Escherichia coli nusG – Transcription termination/antitermination protein NusG

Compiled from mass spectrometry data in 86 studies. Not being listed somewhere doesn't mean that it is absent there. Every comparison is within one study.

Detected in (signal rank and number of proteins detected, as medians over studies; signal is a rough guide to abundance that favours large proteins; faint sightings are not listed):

biofilm — no. 240 of 2100 (2 studies, 170 to 300)
cultured cells (Escherichia coli with Escherichia virus T7) — no. 300 of 2700 (1 study)
adhered cells — no. 190 of 1000 (1 study)
cultured cells (Escherichia coli with Escherichia phage hildybeyeler) — no. 300 of 2400 (1 study)
cultured cells — no. 260 of 1600 (72 studies, middle half 210 to 330)
cultured cells (Escherichia coli with Piromyces finnis) — no. 310 of 1600 (1 study)
cultured cells (Escherichia coli with Eggerthella lenta) — no. 320 of 1300 (1 study)
SNU-C5 cells (Homo sapiens with Escherichia coli) — no. 6000 of 9100 (1 study)

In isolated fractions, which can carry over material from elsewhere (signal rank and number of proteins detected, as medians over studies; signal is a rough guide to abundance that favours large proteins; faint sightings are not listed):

cultured cells, membrane vesicles — no. 150 of 1500 (1 study)
cultured cells, membrane vesicles, gradient fraction 8 — no. 170 of 2000 (1 study)
cultured cells, membrane vesicles, gradient fraction 7 — no. 210 of 2000 (1 study)
cultured cells, 20S particles — no. 160 of 1100 (1 study)
cultured cells, membrane vesicles, gradient fraction 6 — no. 220 of 2000 (1 study)
cultured cells, membrane vesicles, gradient fraction 11 — no. 220 of 1900 (1 study)
cultured cells, membranes — no. 220 of 1600 (2 studies, 200 to 240)
cultured cells, membrane vesicles, gradient fraction 5 — no. 260 of 2000 (1 study)
cultured cells, protein aggregates — no. 290 of 2400 (1 study)
cultured cells, insoluble fraction — no. 290 of 1900 (3 studies, 250 to 410)
cultured cells, soluble fraction — no. 320 of 2100 (1 study)
cultured cells, membrane vesicles, gradient fraction 4 — no. 320 of 2000 (1 study)
cultured cells, ribosomes — no. 190 of 660 (1 study)
cultured cells, membrane vesicles, gradient fraction 3 — no. 310 of 1600 (1 study)
cultured cells, soluble high molecular weight fraction — no. 330 of 1800 (1 study)
cultured cells, 30S ribosomal particles — no. 240 of 1000 (1 study)
cultured cells, OOPS interphase — no. 280 of 1100 (1 study)
cultured cells, 40S particles — no. 300 of 1000 (1 study)

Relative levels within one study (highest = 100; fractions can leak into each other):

fractions of cultured cells: Tris-soluble fraction 100, Tris/Triton X-100-soluble fraction 79, Tris/SDS-soluble fraction 19

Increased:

editing-deficient IleRS vs wild-type IleRS, both with clpB deletion and norvaline added — Escherichia coli K-12 cells — 1.5-fold (n=4)
90 min outgrowth vs stationary phase (0 min) — Escherichia coli K-12 cells growing in LB — 2.8-fold (n=2)
rpoB H526Y mutant vs wild type — Escherichia coli MG1655 cultures grown to mid-log phase — 2.5-fold (n=3)
RNase digestion vs no RNase — OOPS interphase (protein-RNA adducts) from UV-cross-linked Escherichia coli cells — 2.5-fold (n=4)
evolved K4Me2 vs K4e parental strain, during mevalonate production — engineered formatotrophic Escherichia coli K4 strains carrying the mevalonate pathway plasmid — 1.7-fold (n=4)
EPEC-0 infection (2 h) vs uninfected — human SNU-C5 colorectal cancer cells — 8.8-fold (n=2)
EPEC-1 infection (2 h) vs uninfected — human SNU-C5 colorectal cancer cells — 48-fold (n=2)
EPEC-2 infection (2 h) vs uninfected — human SNU-C5 colorectal cancer cells — 34-fold (n=2)
EPEC-1 TirAA infection (2 h) vs uninfected — human SNU-C5 colorectal cancer cells — 56-fold (n=2)

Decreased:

periplasmic hGH production (DsbA signal peptide) vs empty vector — Escherichia coli W3110 Δrha cells carrying a rhamnose-inducible expression vector, grown in LB — 2.8-fold (n=3)
lon E240K suppressor vs rnpA49 parent, both at 40 C — Escherichia coli K-12 MG1655 cultures — 1.4-fold (n=2)
5x rnpA49 amplification vs rnpA49 parent, both at 40 C — Escherichia coli K-12 MG1655 cultures — 1.5-fold (n=2)

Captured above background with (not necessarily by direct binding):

RpoB-SPA pull-down vs untagged K12 mock pull-down — anti-FLAG pull-downs from Escherichia coli K12 lysate with TEV elution — 66-fold (n=3, technical repeats)
RpoC-3xFLAG pull-down vs no-FLAG control pull-down — anti-FLAG pull-downs from formaldehyde-crosslinked Escherichia coli MG1655 cultures — 25-fold (n=3)

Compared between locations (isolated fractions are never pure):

Tris/SDS-soluble fraction vs Tris-soluble fraction — Escherichia coli K-12 MG1655 cells grown in LB to early stationary phase — 3.8-fold lower (n=3)